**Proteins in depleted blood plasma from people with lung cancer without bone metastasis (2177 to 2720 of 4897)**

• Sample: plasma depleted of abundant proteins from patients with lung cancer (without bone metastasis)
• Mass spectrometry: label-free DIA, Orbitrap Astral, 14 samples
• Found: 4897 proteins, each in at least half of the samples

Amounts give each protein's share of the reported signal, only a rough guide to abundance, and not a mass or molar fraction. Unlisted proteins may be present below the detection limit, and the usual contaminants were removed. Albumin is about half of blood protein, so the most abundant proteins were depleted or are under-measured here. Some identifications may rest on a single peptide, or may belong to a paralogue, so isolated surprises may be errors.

| gene | abundance (ppm) | seen in |
| --- | --- | --- |
| KPNA1 | 36 | 14/14 |
| ABHD14B | 36 | 14/14 |
| UBAC2 | 36 | 14/14 |
| GOT1 | 36 | 14/14 |
| SCAMP1 | 36 | 14/14 |
| MICOS13 | 36 | 13/14 |
| PMM2 | 36 | 14/14 |
| PAIP1 | 36 | 14/14 |
| ATP6AP2 | 36 | 14/14 |
| LMAN2L | 35 | 14/14 |
| CD58 | 35 | 14/14 |
| TBRG4 | 35 | 14/14 |
| APPL1 | 35 | 14/14 |
| LAMB1 | 35 | 14/14 |
| EMC8 | 35 | 14/14 |
| WASHC4 | 35 | 14/14 |
| GSAP | 35 | 14/14 |
| APOO | 35 | 14/14 |
| BCL2L1 | 35 | 14/14 |
| CTSG | 35 | 14/14 |
| CLDN3 | 35 | 14/14 |
| TENM1 | 35 | 14/14 |
| PLOD1 | 35 | 14/14 |
| JUP | 35 | 14/14 |
| GATM | 35 | 14/14 |
| SLC27A3 | 35 | 14/14 |
| MAP2 | 35 | 12/14 |
| ALDH18A1 | 35 | 14/14 |
| MOB2 | 35 | 14/14 |
| PTP4A1 | 35 | 14/14 |
| DMAC2L | 35 | 14/14 |
| GGA3 | 35 | 14/14 |
| ANGPTL2 | 35 | 14/14 |
| UBE2K | 35 | 14/14 |
| GART | 35 | 14/14 |
| SNX17 | 35 | 14/14 |
| TTC7B | 35 | 14/14 |
| CTNND1 | 35 | 14/14 |
| RELA | 35 | 14/14 |
| CNIH4 | 35 | 14/14 |
| MAP1A | 35 | 14/14 |
| PCSK9 | 35 | 14/14 |
| YOD1 | 35 | 14/14 |
| CYTH2 | 35 | 14/14 |
| ERCC2 | 35 | 14/14 |
| RHOT1 | 35 | 14/14 |
| VPS53 | 35 | 14/14 |
| FKBP15 | 35 | 14/14 |
| EXOC2 | 34 | 14/14 |
| PPP2R2A | 34 | 14/14 |
| DENND4A | 34 | 14/14 |
| COA3 | 34 | 14/14 |
| SKIC8 | 34 | 14/14 |
| ERGIC2 | 34 | 14/14 |
| MMP14 | 34 | 14/14 |
| TAX1BP1 | 34 | 14/14 |
| BDH1 | 34 | 14/14 |
| RETREG3 | 34 | 14/14 |
| SPRYD4 | 34 | 14/14 |
| ANXA4 | 34 | 14/14 |
| WDR26 | 34 | 14/14 |
| PTK2B | 34 | 14/14 |
| PITPNC1 | 34 | 13/14 |
| NDUFB7 | 34 | 14/14 |
| RAD23B | 34 | 14/14 |
| PTPA | 34 | 14/14 |
| MYO7A | 34 | 14/14 |
| UBAP2L | 34 | 14/14 |
| CCDC47 | 34 | 14/14 |
| MUC5AC | 34 | 14/14 |
| GIT2 | 34 | 14/14 |
| SLC12A2 | 34 | 14/14 |
| DCTD | 34 | 14/14 |
| P2RY12 | 34 | 14/14 |
| KTN1 | 34 | 14/14 |
| CPQ | 34 | 14/14 |
| PPP3CC | 34 | 14/14 |
| CHAD | 34 | 14/14 |
| CHMP1B | 34 | 14/14 |
| MRPL45 | 34 | 14/14 |
| ZFAND2B | 34 | 14/14 |
| F7 | 34 | 14/14 |
| PPA1 | 34 | 14/14 |
| CD38 | 34 | 14/14 |
| ECM2 | 34 | 14/14 |
| CCM2 | 34 | 14/14 |
| PPP2R5A | 34 | 14/14 |
| AIMP1 | 34 | 14/14 |
| ADH4 | 34 | 14/14 |
| TUBGCP3 | 34 | 14/14 |
| P0DOX6 | 33 | 14/14 |
| ATP6V1F | 33 | 14/14 |
| HDAC6 | 33 | 14/14 |
| PSMB2 | 33 | 14/14 |
| CLCN7 | 33 | 14/14 |
| CTBS | 33 | 14/14 |
| LGMN | 33 | 14/14 |
| STX12 | 33 | 14/14 |
| RPL10A | 33 | 14/14 |
| FAHD2A | 33 | 14/14 |
| COL4A2 | 33 | 14/14 |
| MYO1G | 33 | 14/14 |
| PEAK3 | 33 | 12/14 |
| DDHD2 | 33 | 13/14 |
| HAGH | 33 | 14/14 |
| SNX2 | 33 | 14/14 |
| TMEM41B | 33 | 14/14 |
| RPLP0 | 33 | 14/14 |
| NPLOC4 | 33 | 14/14 |
| DGKA | 33 | 14/14 |
| FIBP | 33 | 14/14 |
| HS2ST1 | 33 | 14/14 |
| GMFG | 33 | 14/14 |
| GRPEL1 | 33 | 14/14 |
| LIPA | 33 | 14/14 |
| LAMTOR4 | 33 | 14/14 |
| DERL1 | 33 | 14/14 |
| SPARCL1 | 33 | 14/14 |
| VEGFC | 33 | 14/14 |
| PON2 | 33 | 14/14 |
| PDAP1 | 33 | 14/14 |
| EPPK1 | 33 | 14/14 |
| ATE1 | 33 | 14/14 |
| CD93 | 33 | 14/14 |
| TRAPPC4 | 33 | 14/14 |
| RNF213 | 33 | 14/14 |
| ABHD17B | 33 | 14/14 |
| CUL5 | 33 | 14/14 |
| BICD2 | 33 | 14/14 |
| SHANK3 | 33 | 12/14 |
| GSDMD | 33 | 14/14 |
| CUL2 | 33 | 14/14 |
| ATP6V1G1 | 33 | 14/14 |
| FAM120A | 33 | 14/14 |
| CRYL1 | 33 | 14/14 |
| RBM22 | 33 | 14/14 |
| PGAP6 | 33 | 14/14 |
| LRRC32 | 33 | 14/14 |
| CA1 | 33 | 14/14 |
| PRMT9 | 32 | 12/14 |
| GMPS | 32 | 14/14 |
| SMAP2 | 32 | 14/14 |
| SVIL | 32 | 14/14 |
| LANCL2 | 32 | 14/14 |
| KDSR | 32 | 13/14 |
| FMOD | 32 | 13/14 |
| PSMD4 | 32 | 14/14 |
| LCLAT1 | 32 | 14/14 |
| TRAPPC12 | 32 | 14/14 |
| FLAD1 | 32 | 14/14 |
| GPD1L | 32 | 14/14 |
| EDF1 | 32 | 14/14 |
| SLIRP | 32 | 14/14 |
| BLVRB | 32 | 14/14 |
| DHRS4 | 32 | 14/14 |
| ANGPT1 | 32 | 14/14 |
| IRAK4 | 32 | 14/14 |
| DNAJB6 | 32 | 14/14 |
| PPM1L | 32 | 14/14 |
| ATP6V1D | 32 | 14/14 |
| PLA2G7 | 32 | 14/14 |
| CAPN2 | 32 | 14/14 |
| ALMS1 | 32 | 14/14 |
| SEC61B | 32 | 14/14 |
| WASHC5 | 32 | 14/14 |
| IGKV2D-29 | 32 | 12/14 |
| VPS36 | 32 | 14/14 |
| MFF | 32 | 14/14 |
| MRPS27 | 32 | 14/14 |
| UBA5 | 32 | 14/14 |
| SEC23IP | 32 | 14/14 |
| TMED3 | 32 | 14/14 |
| PSMB10 | 32 | 14/14 |
| SNX5 | 32 | 14/14 |
| MRPL24 | 32 | 13/14 |
| ANKRD28 | 32 | 14/14 |
| TPT1 | 32 | 14/14 |
| PDK3 | 32 | 14/14 |
| CBL | 32 | 14/14 |
| UFL1 | 32 | 14/14 |
| RBMX | 32 | 13/14 |
| OSTC | 32 | 14/14 |
| WDR91 | 32 | 14/14 |
| RETREG2 | 32 | 14/14 |
| IGHV3-73 | 32 | 14/14 |
| EI24 | 32 | 14/14 |
| ITPA | 32 | 14/14 |
| PTDSS1 | 32 | 14/14 |
| AP5S1 | 32 | 7/14 |
| WDR77 | 32 | 14/14 |
| FAM177A1 | 32 | 14/14 |
| IGHV3-38-3 | 32 | 14/14 |
| TTC9C | 32 | 14/14 |
| NUMB | 31 | 14/14 |
| MAP3K7 | 31 | 14/14 |
| ATP6V1H | 31 | 14/14 |
| PIK3R6 | 31 | 14/14 |
| SEC16A | 31 | 14/14 |
| GRIP1 | 31 | 14/14 |
| SLC30A6 | 31 | 14/14 |
| TMSB4X | 31 | 13/14 |
| IDH3G | 31 | 14/14 |
| RBM3 | 31 | 14/14 |
| ATP6V1E1 | 31 | 14/14 |
| MIEN1 | 31 | 14/14 |
| BPI | 31 | 14/14 |
| FKBP2 | 31 | 13/14 |
| SH3BGRL | 31 | 14/14 |
| FECH | 31 | 14/14 |
| GMPPA | 31 | 14/14 |
| MICU2 | 31 | 14/14 |
| MARCHF2 | 31 | 14/14 |
| KCTD10 | 31 | 14/14 |
| NDUFA7 | 31 | 14/14 |
| GMPPB | 31 | 14/14 |
| LONP2 | 31 | 13/14 |
| KSR1 | 31 | 14/14 |
| PFAS | 31 | 14/14 |
| RTRAF | 31 | 14/14 |
| PPOX | 31 | 14/14 |
| ST6GAL1 | 31 | 14/14 |
| RAB2B | 31 | 14/14 |
| GFPT1 | 31 | 14/14 |
| TMEM11 | 31 | 14/14 |
| STAT6 | 31 | 14/14 |
| MBOAT7 | 31 | 14/14 |
| HSPH1 | 31 | 14/14 |
| ARPC5L | 31 | 14/14 |
| LRRFIP1 | 31 | 14/14 |
| PPP1R7 | 31 | 14/14 |
| PTGR3 | 31 | 14/14 |
| PRPSAP1 | 31 | 14/14 |
| GJA4 | 31 | 11/14 |
| RAB11FIP3 | 31 | 14/14 |
| ACSL3 | 31 | 14/14 |
| LAMA4 | 31 | 14/14 |
| G3BP2 | 31 | 14/14 |
| COX7B | 31 | 13/14 |
| PDZD8 | 31 | 14/14 |
| TXNDC12 | 31 | 14/14 |
| CELF2 | 31 | 14/14 |
| SEPTIN3 | 31 | 13/14 |
| G6PC3 | 31 | 14/14 |
| RALA | 31 | 14/14 |
| RELCH | 31 | 14/14 |
| IGHV3-43 | 31 | 14/14 |
| ENSA | 30 | 14/14 |
| EEF1E1 | 30 | 14/14 |
| EIF4G3 | 30 | 14/14 |
| TXN2 | 30 | 14/14 |
| IMPDH2 | 30 | 14/14 |
| OPLAH | 30 | 14/14 |
| ZFAND1 | 30 | 13/14 |
| SIDT1 | 30 | 14/14 |
| RBM38 | 30 | 14/14 |
| EIF3C | 30 | 14/14 |
| TMEM104 | 30 | 14/14 |
| MICAL3 | 30 | 14/14 |
| PPM1B | 30 | 14/14 |
| PLSCR1 | 30 | 14/14 |
| BLTP3A | 30 | 14/14 |
| RPS9 | 30 | 14/14 |
| PREP | 30 | 14/14 |
| FTH1 | 30 | 14/14 |
| DDX6 | 30 | 14/14 |
| XPO7 | 30 | 14/14 |
| SELL | 30 | 14/14 |
| FBLN5 | 30 | 14/14 |
| AUP1 | 30 | 14/14 |
| EML3 | 30 | 14/14 |
| GOLGA4 | 30 | 10/14 |
| FARSB | 30 | 14/14 |
| EEF2 | 30 | 14/14 |
| MRPL38 | 30 | 14/14 |
| VPS39 | 30 | 14/14 |
| ATP9B | 30 | 14/14 |
| RNF31 | 30 | 14/14 |
| BLOC1S5 | 30 | 14/14 |
| MCEE | 30 | 14/14 |
| CTSS | 30 | 14/14 |
| GALNT2 | 30 | 14/14 |
| PSMB4 | 30 | 14/14 |
| NUCB1 | 30 | 14/14 |
| HEXA | 30 | 14/14 |
| HARS1 | 30 | 14/14 |
| DNAJC11 | 30 | 14/14 |
| SNAPIN | 30 | 14/14 |
| ECI1 | 30 | 14/14 |
| SPTLC1 | 29 | 14/14 |
| BTF3L4 | 29 | 14/14 |
| CPNE2 | 29 | 14/14 |
| EFEMP2 | 29 | 14/14 |
| CCL14 | 29 | 14/14 |
| LMF2 | 29 | 14/14 |
| SUCLG2 | 29 | 14/14 |
| PFDN1 | 29 | 13/14 |
| CLASP1 | 29 | 14/14 |
| PAK2 | 29 | 14/14 |
| QARS1 | 29 | 14/14 |
| CHSY1 | 29 | 14/14 |
| PLCB4 | 29 | 14/14 |
| WNK1 | 29 | 14/14 |
| OSBPL6 | 29 | 14/14 |
| NDUFA3 | 29 | 14/14 |
| SLC3A2 | 29 | 14/14 |
| ARFGEF2 | 29 | 14/14 |
| MRPL30 | 29 | 9/14 |
| RDH14 | 29 | 14/14 |
| EFNB1 | 29 | 14/14 |
| CDKL3 | 29 | 14/14 |
| COX20 | 29 | 13/14 |
| PLPBP | 29 | 14/14 |
| GGT1 | 29 | 14/14 |
| CCNY | 29 | 14/14 |
| SDF2 | 29 | 14/14 |
| SRPRA | 29 | 14/14 |
| CLCC1 | 29 | 14/14 |
| GOSR2 | 29 | 14/14 |
| SCPEP1 | 29 | 14/14 |
| SIRT3 | 29 | 14/14 |
| CCDC6 | 29 | 14/14 |
| IGLV7-43 | 29 | 14/14 |
| PI16 | 29 | 14/14 |
| IGKV1-16 | 29 | 14/14 |
| AGL | 29 | 14/14 |
| FGL2 | 29 | 14/14 |
| CARD14 | 29 | 14/14 |
| CNOT1 | 29 | 14/14 |
| KBTBD6 | 29 | 14/14 |
| AIMP2 | 29 | 14/14 |
| DPM3 | 29 | 14/14 |
| CLN6 | 29 | 14/14 |
| TTC21B | 29 | 14/14 |
| CYB561D2 | 29 | 14/14 |
| LIMD2 | 29 | 14/14 |
| BCHE | 29 | 14/14 |
| TMEM163 | 29 | 14/14 |
| ARMC8 | 29 | 14/14 |
| HNRNPA3 | 29 | 14/14 |
| GMIP | 29 | 14/14 |
| MMP19 | 29 | 14/14 |
| TMEM164 | 29 | 14/14 |
| SMAD2 | 29 | 14/14 |
| PRKAR2A | 29 | 14/14 |
| BCAT2 | 29 | 14/14 |
| EXOC8 | 29 | 14/14 |
| AGAP2 | 28 | 14/14 |
| SCGB3A1 | 28 | 14/14 |
| CSNK1A1 | 28 | 14/14 |
| IGLL1 | 28 | 14/14 |
| CARS1 | 28 | 14/14 |
| CHMP6 | 28 | 14/14 |
| ADIPOQ | 28 | 14/14 |
| RAB31 | 28 | 14/14 |
| CTBP1 | 28 | 14/14 |
| PARVG | 28 | 14/14 |
| INPPL1 | 28 | 14/14 |
| TK2 | 28 | 14/14 |
| TMEM9 | 28 | 14/14 |
| FN3KRP | 28 | 14/14 |
| USP4 | 28 | 14/14 |
| CPOX | 28 | 14/14 |
| CXCL2 | 28 | 14/14 |
| SYNJ2BP | 28 | 14/14 |
| HBS1L | 28 | 14/14 |
| SCFD2 | 28 | 14/14 |
| TBCA | 28 | 13/14 |
| SKIC3 | 28 | 14/14 |
| TRIM23 | 28 | 14/14 |
| ADISSP | 28 | 12/14 |
| ACAT2 | 28 | 14/14 |
| RAB12 | 28 | 14/14 |
| SLC37A4 | 28 | 14/14 |
| RPSA | 28 | 14/14 |
| CHRDL2 | 28 | 13/14 |
| MON2 | 28 | 14/14 |
| SCRN1 | 28 | 14/14 |
| STAT5A | 28 | 14/14 |
| IARS1 | 28 | 14/14 |
| MFSD2B | 28 | 14/14 |
| MAP1S | 28 | 14/14 |
| MRPL37 | 28 | 14/14 |
| APEH | 28 | 14/14 |
| MAP4K5 | 28 | 14/14 |
| DIPK2A | 28 | 14/14 |
| MGAT1 | 28 | 14/14 |
| RNF126 | 28 | 14/14 |
| PTBP1 | 28 | 14/14 |
| IKBKG | 28 | 14/14 |
| CDK5RAP2 | 28 | 13/14 |
| NUDC | 28 | 14/14 |
| EMC3 | 28 | 14/14 |
| ATG9A | 28 | 14/14 |
| VPS29 | 28 | 14/14 |
| EFR3A | 28 | 14/14 |
| CTDSPL | 28 | 14/14 |
| TRAPPC11 | 28 | 14/14 |
| NDUFA1 | 28 | 14/14 |
| ARHGEF12 | 28 | 14/14 |
| OAF | 28 | 14/14 |
| ANKS1A | 28 | 14/14 |
| BMP1 | 28 | 14/14 |
| PPIP5K2 | 27 | 14/14 |
| ARSA | 27 | 14/14 |
| HNRNPH1 | 27 | 14/14 |
| RAB9A | 27 | 14/14 |
| DHX29 | 27 | 14/14 |
| MCTP1 | 27 | 14/14 |
| CHGA | 27 | 14/14 |
| C6orf47 | 27 | 14/14 |
| VPS35L | 27 | 14/14 |
| CHRDL1 | 27 | 14/14 |
| DAB2 | 27 | 14/14 |
| NUDT5 | 27 | 14/14 |
| HTRA2 | 27 | 14/14 |
| MMS19 | 27 | 14/14 |
| PSMB9 | 27 | 14/14 |
| IGLV4-69 | 27 | 14/14 |
| RAB33B | 27 | 14/14 |
| SEPHS1 | 27 | 14/14 |
| SNX29 | 27 | 14/14 |
| ERG28 | 27 | 14/14 |
| COPS3 | 27 | 14/14 |
| KARS1 | 27 | 14/14 |
| VCAN | 27 | 14/14 |
| EMC2 | 27 | 14/14 |
| POTEJ | 27 | 13/14 |
| DAGLB | 27 | 14/14 |
| CHID1 | 27 | 14/14 |
| GSTZ1 | 27 | 13/14 |
| RPS6KB1 | 27 | 13/14 |
| TMLHE | 27 | 14/14 |
| IGKV2-30 | 27 | 10/14 |
| RPH3AL | 27 | 13/14 |
| CD274 | 27 | 14/14 |
| RPS2 | 27 | 14/14 |
| PSMD9 | 27 | 14/14 |
| FIS1 | 27 | 14/14 |
| TRAPPC10 | 27 | 14/14 |
| CLASP2 | 27 | 14/14 |
| DPAGT1 | 27 | 14/14 |
| PRTFDC1 | 27 | 14/14 |
| MLX | 27 | 14/14 |
| KAT5 | 27 | 14/14 |
| DOLPP1 | 27 | 14/14 |
| VBP1 | 27 | 14/14 |
| FHL2 | 27 | 14/14 |
| IGHV2-70 | 27 | 13/14 |
| TDRP | 27 | 14/14 |
| CFAP45 | 27 | 13/14 |
| HDAC5 | 27 | 12/14 |
| SLC25A17 | 27 | 14/14 |
| PFDN2 | 27 | 14/14 |
| EPB41L3 | 27 | 14/14 |
| UBQLN1 | 27 | 14/14 |
| TRIP13 | 27 | 13/14 |
| NARS2 | 27 | 14/14 |
| VIM | 27 | 14/14 |
| AP2A2 | 27 | 14/14 |
| CHGB | 27 | 14/14 |
| IGFBP6 | 27 | 14/14 |
| CLIP1 | 27 | 13/14 |
| GRK5 | 27 | 14/14 |
| PPCS | 27 | 14/14 |
| ITPRID2 | 27 | 14/14 |
| PPCDC | 27 | 14/14 |
| UBE2M | 27 | 13/14 |
| VMA21 | 27 | 14/14 |
| TUT7 | 27 | 14/14 |
| PPP2CA | 26 | 14/14 |
| TSC22D3 | 26 | 12/14 |
| PKN1 | 26 | 14/14 |
| ACSS2 | 26 | 14/14 |
| PEBP1 | 26 | 14/14 |
| EIF3I | 26 | 14/14 |
| ABLIM1 | 26 | 14/14 |
| LCP1 | 26 | 14/14 |
| MLC1 | 26 | 13/14 |
| XK | 26 | 14/14 |
| PSMA2 | 26 | 14/14 |
| RNF40 | 26 | 13/14 |
| CBR4 | 26 | 14/14 |
| MMUT | 26 | 14/14 |
| GNPAT | 26 | 14/14 |
| RTCA | 26 | 14/14 |
| CYBRD1 | 26 | 14/14 |
| PPP1R3E | 26 | 14/14 |
| ALDH3A2 | 26 | 14/14 |
| TMEM245 | 26 | 14/14 |
| METRNL | 26 | 14/14 |
| COMMD9 | 26 | 13/14 |
| CCDC90B | 26 | 14/14 |
| PARD3 | 26 | 14/14 |
| PACS2 | 26 | 14/14 |
| RPS13 | 26 | 14/14 |
| CABIN1 | 26 | 14/14 |
| EBI3 | 26 | 14/14 |
| TMEM87A | 26 | 14/14 |
| DDX19B | 26 | 14/14 |
| SAMD9 | 26 | 14/14 |
| FARSA | 26 | 14/14 |
| AKT2 | 26 | 14/14 |
| PDPR | 26 | 14/14 |
| OLFML2A | 26 | 14/14 |
| PFN3 | 26 | 14/14 |
| ATP6V0A2 | 26 | 14/14 |
| LIMK1 | 26 | 14/14 |
| IL18 | 26 | 14/14 |
| RABGGTA | 26 | 14/14 |
| C8orf82 | 26 | 14/14 |
| FXR2 | 26 | 14/14 |
| RANBP1 | 26 | 14/14 |
| LAMA5 | 26 | 14/14 |
| DNAJA1 | 26 | 14/14 |
| RALGAPB | 26 | 14/14 |
| ATG7 | 26 | 14/14 |
| ETFDH | 26 | 14/14 |
| EIF3F | 26 | 14/14 |
| NPTN | 26 | 14/14 |
| LYVE1 | 26 | 14/14 |
| PRKAB1 | 26 | 14/14 |
| APH1B | 26 | 14/14 |
| ACOT1 | 26 | 14/14 |
| POGLUT1 | 26 | 13/14 |
| NT5DC3 | 26 | 14/14 |
| KRTCAP2 | 25 | 14/14 |
| FBXO47 | 25 | 9/14 |
| GCSAML | 25 | 14/14 |
| TUBA3C/TUBA3D/TUBA3E | 25 | 14/14 |
| TTLL12 | 25 | 14/14 |
| DTX3L | 25 | 14/14 |
| CYRIB | 25 | 14/14 |
| GORASP2 | 25 | 14/14 |
| MAIP1 | 25 | 14/14 |
| WASHC2A | 25 | 14/14 |
| NUDT19 | 25 | 14/14 |
| ARRDC1 | 25 | 14/14 |
| VPS51 | 25 | 14/14 |
| MAP2K4 | 25 | 14/14 |
| SEC24D | 25 | 14/14 |
| LZIC | 25 | 13/14 |
| TMEM258 | 25 | 13/14 |
| EIF2B5 | 25 | 14/14 |
| GALT | 25 | 10/14 |